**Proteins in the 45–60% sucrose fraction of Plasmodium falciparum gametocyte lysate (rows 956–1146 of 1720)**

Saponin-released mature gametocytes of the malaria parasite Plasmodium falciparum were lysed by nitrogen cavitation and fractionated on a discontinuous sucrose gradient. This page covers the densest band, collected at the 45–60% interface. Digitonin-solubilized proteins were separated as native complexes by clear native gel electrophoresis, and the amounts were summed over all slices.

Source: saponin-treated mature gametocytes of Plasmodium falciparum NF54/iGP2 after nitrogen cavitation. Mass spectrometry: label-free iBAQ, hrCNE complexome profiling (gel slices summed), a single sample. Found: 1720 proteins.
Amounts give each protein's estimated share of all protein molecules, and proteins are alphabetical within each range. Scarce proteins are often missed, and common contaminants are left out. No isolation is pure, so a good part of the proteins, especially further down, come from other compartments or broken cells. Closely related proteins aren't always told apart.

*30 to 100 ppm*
{"gene": "AAT1", "name": "Putative amino acid transporter AAT1"}
{"gene": "ICP", "name": "Falstatin"}
{"gene": "LSM5", "name": "U6 snRNA-associated Sm-like protein LSm5"}
{"gene": "PF13_0023", "name": "Probable DNA-directed RNA polymerase II subunit RPB11"}
{"gene": "PF3D7_0216400", "name": "Vacuolar protein sorting-associated protein 45"}
{"gene": "PF3D7_0303000", "name": "Vesicle-fusing ATPase"}
{"gene": "PF3D7_0303400", "name": "Palmitoyltransferase"}
{"gene": "PF3D7_0312400", "name": "Glycogen synthase kinase 3"}
{"gene": "PF3D7_0410600", "name": "Hsp70 nucleotide exchange factor FES1"}
{"gene": "PF3D7_0520200", "name": "Mediator of RNA polymerase II transcription subunit 17, putative"}
{"gene": "PF3D7_0526700", "name": "Uncharacterized protein"}
{"gene": "PF3D7_0611100", "name": "Succinate dehydrogenase subunit 3, putative"}
{"gene": "PF3D7_0703100", "name": "Cytosolic iron-sulfur assembly component 2, putative"}
{"gene": "PF3D7_0802000", "name": "Glutamate dehydrogenase, putative"}
{"gene": "PF3D7_0904700", "name": "Bacterial histone-like protein"}
{"gene": "PF3D7_0914400", "name": "At4g15545-like C-terminal domain-containing protein"}
{"gene": "PF3D7_0916700", "name": "RNA-binding protein musashi, putative"}
{"gene": "PF3D7_1033400", "name": "Haloacid dehalogenase-like hydrolase"}
{"gene": "PF3D7_1113400", "name": "Ubiquitin domain-containing protein DSK2, putative"}
{"gene": "PF3D7_1120800", "name": "DUF4536 domain-containing protein"}
{"gene": "PF3D7_1125400", "name": "Mitochondrial import inner membrane translocase subunit TIM44, putative"}
{"gene": "PF3D7_1128200", "name": "Multiprotein-bridging factor 1, putative"}
{"gene": "PF3D7_1135400", "name": "Uncharacterized protein"}
{"gene": "PF3D7_1206800", "name": "Uncharacterized protein"}
{"gene": "PF3D7_1346600", "name": "DUF6827 domain-containing protein"}
{"gene": "PF3D7_1412600", "name": "Deoxyhypusine synthase"}
{"gene": "PF3D7_1437500", "name": "YrhK domain-containing protein"}
{"gene": "PF3D7_1456900", "name": "Uncharacterized protein"}
{"gene": "PF3D7_1458900", "name": "Golgi apparatus membrane protein TVP23 homolog"}
{"gene": "PFC0225c", "name": "Elongation factor Ts, mitochondrial"}
{"gene": "SERA6", "name": "Serine-repeat antigen protein 6"}
{"gene": "TMK", "name": "Thymidylate kinase"}

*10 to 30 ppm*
{"gene": "EIF6", "name": "Eukaryotic translation initiation factor 6"}
{"gene": "FEN1", "name": "Flap endonuclease 1"}
{"gene": "GST", "name": "Glutathione S-transferase"}
{"gene": "MAL7P1.162", "name": "Dynein heavy chain-like protein 1"}
{"gene": "PF3D7_0103900", "name": "Parasite-infected erythrocyte surface protein"}
{"gene": "PF3D7_0107000.1", "name": "Centrin-1"}
{"gene": "PF3D7_0202400", "name": "Translation-enhancing factor"}
{"gene": "PF3D7_0204500", "name": "Aspartate aminotransferase"}
{"gene": "PF3D7_0205600", "name": "Uncharacterized protein"}
{"gene": "PF3D7_0209400", "name": "Sugar phosphate phosphatase"}
{"gene": "PF3D7_0210900", "name": "Uncharacterized protein"}
{"gene": "PF3D7_0304200", "name": "EH domain-containing protein"}
{"gene": "PF3D7_0305700", "name": "Ubiquitin-conjugating enzyme E2, putative"}
{"gene": "PF3D7_0310600.1", "name": "Eukaryotic translation initiation factor 3 subunit K"}
{"gene": "PF3D7_0311800", "name": "ATP synthase F0 subunit d-like protein, putative"}
{"gene": "PF3D7_0320100", "name": "Protein transport protein SEC22"}
{"gene": "PF3D7_0404700", "name": "Dipeptidyl peptidase 1"}
{"gene": "PF3D7_0406400", "name": "Cytosolic glyoxalase II"}
{"gene": "PF3D7_0415400", "name": "Coatomer subunit zeta"}
{"gene": "PF3D7_0501100.2", "name": "Heat shock protein 40, type II"}
{"gene": "PF3D7_0503300", "name": "Serine/arginine-rich splicing factor 12"}
{"gene": "PF3D7_0505500", "name": "DNA mismatch repair protein"}
{"gene": "PF3D7_0506900", "name": "Rhomboid-like protease"}
{"gene": "PF3D7_0523400", "name": "DnaJ protein, putative"}
{"gene": "PF3D7_0527200", "name": "Ubiquitin carboxyl-terminal hydrolase"}
{"gene": "PF3D7_0530000", "name": "Uncharacterized protein"}
{"gene": "PF3D7_0602100", "name": "ATP-dependent RNA helicase, putative"}
{"gene": "PF3D7_0602400", "name": "Elongation factor G"}
{"gene": "PF3D7_0603500", "name": "Cation/H+ antiporter"}
{"gene": "PF3D7_0604700", "name": "Glyoxalase I-like protein GILP"}
{"gene": "PF3D7_0605100", "name": "RNA-binding protein, putative"}
{"gene": "PF3D7_0606900", "name": "Glutaredoxin-like protein"}
{"gene": "PF3D7_0609800", "name": "Palmitoyltransferase"}
{"gene": "PF3D7_0610500", "name": "Aminoacyl-tRNA hydrolase"}
{"gene": "PF3D7_0611300", "name": "ATP synthase-associated protein, putative"}
{"gene": "PF3D7_0613700", "name": "Syntaxin-binding protein, putative"}
{"gene": "PF3D7_0617200", "name": "Nuclear segregation protein"}
{"gene": "PF3D7_0622500", "name": "16S rRNA (uracil(1498)-N(3))-methyltransferase"}
{"gene": "PF3D7_0623900", "name": "Ribonuclease"}
{"gene": "PF3D7_0625400", "name": "Uncharacterized protein"}
{"gene": "PF3D7_0627700", "name": "Transportin"}
{"gene": "PF3D7_0629100", "name": "Nicotinate phosphoribosyltransferase"}
{"gene": "PF3D7_0702500", "name": "Uncharacterized protein"}
{"gene": "PF3D7_0706400", "name": "Ribosomal protein L37"}
{"gene": "PF3D7_0709100", "name": "Cg1 protein"}
{"gene": "PF3D7_0711500", "name": "Regulator of chromosome condensation, putative"}
{"gene": "PF3D7_0716300", "name": "CCAAT-box DNA binding protein subunit B"}
{"gene": "PF3D7_0730400", "name": "IMP1-like protein, putative"}
{"gene": "PF3D7_0731600", "name": "Acyl-CoA synthetase"}
{"gene": "PF3D7_0800100", "name": "Erythrocyte membrane protein 1, PfEMP1"}
{"gene": "PF3D7_0801300", "name": "von Willebrand factor A domain-related protein"}
{"gene": "PF3D7_0805600", "name": "PAP2-like protein, putative"}
{"gene": "PF3D7_0811400", "name": "Non-canonical E2 ubiquitin-conjugating enzyme C-terminal domain-containing protein"}
{"gene": "PF3D7_0816100", "name": "Phosphopantothenoylcysteine decarboxylase, putative"}
{"gene": "PF3D7_0817700", "name": "Rhoptry neck protein 5"}
{"gene": "PF3D7_0821000", "name": "Dynamin_N domain-containing protein"}
{"gene": "PF3D7_0823800", "name": "DnaJ protein, putative"}
{"gene": "PF3D7_0826500", "name": "Ubiquitin conjugation factor E4 B, putative"}
{"gene": "PF3D7_0830500", "name": "Sporozoite and liver stage tryptophan-rich protein, putative"}
{"gene": "PF3D7_0904900", "name": "Copper-transporting ATPase"}
{"gene": "PF3D7_0907400", "name": "ATP-dependent protease ATPase subunit ClpY"}
{"gene": "PF3D7_0911800", "name": "Uncharacterized protein"}
{"gene": "PF3D7_0913300", "name": "NAD(+) kinase"}
{"gene": "PF3D7_0919700", "name": "Pyridoxal phosphate homeostasis protein"}
{"gene": "PF3D7_0919800", "name": "TLD domain-containing protein"}
{"gene": "PF3D7_0923000", "name": "DNA-directed RNA polymerase II subunit RPB3, putative"}
{"gene": "PF3D7_0927300", "name": "Fumarate hydratase"}
{"gene": "PF3D7_0929900", "name": "Uncharacterized protein"}
{"gene": "PF3D7_0935800", "name": "Cytoadherence linked asexual protein 9"}
{"gene": "PF3D7_1001900", "name": "Pv-fam-h protein"}
{"gene": "PF3D7_1004500", "name": "Uncharacterized protein"}
{"gene": "PF3D7_1011800", "name": "PRE-binding protein"}
{"gene": "PF3D7_1012500", "name": "Phosphoglucomutase, putative"}
{"gene": "PF3D7_1013300", "name": "Uncharacterized protein"}
{"gene": "PF3D7_1017100", "name": "Rhoptry neck protein 12"}
{"gene": "PF3D7_1018300", "name": "Peptidase, putative"}
{"gene": "PF3D7_1021300", "name": "Apicoplast integral membrane protein, putative"}
{"gene": "PF3D7_1030900", "name": "Ookinete surface protein P28"}
{"gene": "PF3D7_1035300", "name": "Glutamate-rich protein GLURP"}
{"gene": "PF3D7_1102600", "name": "Pv-fam-d protein"}
{"gene": "PF3D7_1104600", "name": "Radial spoke head protein, putative"}
{"gene": "PF3D7_1113700", "name": "Glyoxalase I"}
{"gene": "PF3D7_1115900", "name": "Palmitoyltransferase"}
{"gene": "PF3D7_1120500", "name": "tRNA nucleotidyltransferase, putative"}
{"gene": "PF3D7_1122800", "name": "Calcium-dependent protein kinase 6"}
{"gene": "PF3D7_1123400", "name": "Translation elongation factor EF-1, subunit alpha, putative"}
{"gene": "PF3D7_1142800", "name": "ATP synthase-associated protein, putative"}
{"gene": "PF3D7_1144700", "name": "Apicoplast import protein Tic20, putative"}
{"gene": "PF3D7_1145100", "name": "Coatomer subunit gamma"}
{"gene": "PF3D7_1145400", "name": "Dynamin-like protein"}
{"gene": "PF3D7_1149000", "name": "Antigen 332, DBL-like protein"}
{"gene": "PF3D7_1201700", "name": "Uncharacterized protein"}
{"gene": "PF3D7_1203200", "name": "Signal recognition particle 14 kDa protein"}
{"gene": "PF3D7_1203400", "name": "Major facilitator superfamily domain-containing protein, putative"}
{"gene": "PF3D7_1203900", "name": "Ubiquitin-conjugating enzyme E2"}
{"gene": "PF3D7_1205500", "name": "E3 ubiquitin-protein ligase CHFR"}
{"gene": "PF3D7_1216900", "name": "DNA-binding chaperone, putative"}
{"gene": "PF3D7_1220000", "name": "Zinc finger protein, putative"}
{"gene": "PF3D7_1221900", "name": "Uncharacterized protein"}
{"gene": "PF3D7_1223400", "name": "Phospholipid-transporting ATPase, putative"}
{"gene": "PF3D7_1223800", "name": "Citrate/oxoglutarate carrier protein, putative"}
{"gene": "PF3D7_1224100", "name": "Uncharacterized protein"}
{"gene": "PF3D7_1229300", "name": "Rhoptry protein"}
{"gene": "PF3D7_1236100", "name": "Clustered-asparagine-rich protein"}
{"gene": "PF3D7_1236400", "name": "Uncharacterized protein"}
{"gene": "PF3D7_1237800", "name": "Ubiquitin-like modifier HUB1, putative"}
{"gene": "PF3D7_1245100", "name": "Kinesin-13, putative"}
{"gene": "PF3D7_1249800", "name": "THO complex subunit 2, putative"}
{"gene": "PF3D7_1303900", "name": "Sld5 domain-containing protein"}
{"gene": "PF3D7_1304300", "name": "Uncharacterized protein"}
{"gene": "PF3D7_1313700", "name": "Maf-like protein, putative"}
{"gene": "PF3D7_1315900", "name": "Exportin-T"}
{"gene": "PF3D7_1319000", "name": "Uncharacterized protein"}
{"gene": "PF3D7_1319300", "name": "tRNA (Guanine(26)-N(2))-dimethyltransferase, putative"}
{"gene": "PF3D7_1320000", "name": "Golgi protein 1"}
{"gene": "PF3D7_1321700", "name": "Splicing factor 1"}
{"gene": "PF3D7_1324700", "name": "SNARE protein, putative"}
{"gene": "PF3D7_1325100", "name": "Phosphoribosylpyrophosphate synthetase"}
{"gene": "PF3D7_1330000.1", "name": "PITH domain-containing protein, putative"}
{"gene": "PF3D7_1330600", "name": "Elongation factor Tu"}
{"gene": "PF3D7_1338000", "name": "LMBR1 domain-containing protein, putative"}
{"gene": "PF3D7_1346400", "name": "VPS13 domain-containing protein, putative"}
{"gene": "PF3D7_1347700", "name": "Ethanolamine-phosphate cytidylyltransferase"}
{"gene": "PF3D7_1349100", "name": "Nucleoside diphosphate hydrolase, putative"}
{"gene": "PF3D7_1354000", "name": "Uncharacterized protein"}
{"gene": "PF3D7_1355100", "name": "DNA replication licensing factor MCM6"}
{"gene": "PF3D7_1355500", "name": "Protein-serine/threonine phosphatase"}
{"gene": "PF3D7_1355600", "name": "PhIL1 interacting protein PIP1"}
{"gene": "PF3D7_1365500", "name": "Aminomethyltransferase, mitochondrial, putative"}
{"gene": "PF3D7_1367000", "name": "Suppressor of kinetochore protein 1, putative"}
{"gene": "PF3D7_1367500", "name": "NADH-cytochrome b5 reductase, putative"}
{"gene": "PF3D7_1368900", "name": "Arabinogalactan protein"}
{"gene": "PF3D7_1403900", "name": "Serine/threonine protein phosphatase CPPED1, putative"}
{"gene": "PF3D7_1404700", "name": "Cysteine-rich small secreted protein CSS, putative"}
{"gene": "PF3D7_1405600", "name": "Ribonucleoside-diphosphate reductase small chain, putative"}
{"gene": "PF3D7_1405700", "name": "RING zinc finger protein, putative"}
{"gene": "PF3D7_1407100", "name": "rRNA 2-O-methyltransferase fibrillarin, putative"}
{"gene": "PF3D7_1407500", "name": "Multifunctional methyltransferase subunit TRM112, putative"}
{"gene": "PF3D7_1409000", "name": "WD repeat-containing protein, putative"}
{"gene": "PF3D7_1410200", "name": "CTP synthase"}
{"gene": "PF3D7_1411100.1", "name": "Uncharacterized protein"}
{"gene": "PF3D7_1413400", "name": "30S ribosomal protein S9, putative"}
{"gene": "PF3D7_1417900", "name": "ATP synthase-associated protein, putative"}
{"gene": "PF3D7_1421500", "name": "Mitochondrial import inner membrane translocase subunit TIM8, putative"}
{"gene": "PF3D7_1427600", "name": "Magnesium transporter"}
{"gene": "PF3D7_1429800", "name": "Coatomer subunit beta, putative"}
{"gene": "PF3D7_1430700", "name": "Glutamate dehydrogenase"}
{"gene": "PF3D7_1437400", "name": "Pantothenate kinase 2, putative"}
{"gene": "PF3D7_1446600", "name": "Centrin-2"}
{"gene": "PF3D7_1448400", "name": "Ubiquitin-protein ligase, putative"}
{"gene": "PF3D7_1459400", "name": "Uncharacterized protein"}
{"gene": "PF3D7_1472900", "name": "Dihydroorotase"}
{"gene": "PF3D7_1473200", "name": "DnaJ protein, putative"}
{"gene": "PF3D7_1478600", "name": "EMP1-trafficking protein"}
{"gene": "PMRT1", "name": "Plasma membrane resident transporter 1"}
{"gene": "RAB5b", "name": "Ras-related protein Rab-5B"}
{"gene": "SUB2", "name": "Subtilisin-like protease 2"}
{"gene": "SufC", "name": "Iron-sulfur cluster assembly protein SufC"}
{"gene": "UCH54", "name": "Ubiquitin carboxyl-terminal hydrolase UCH54"}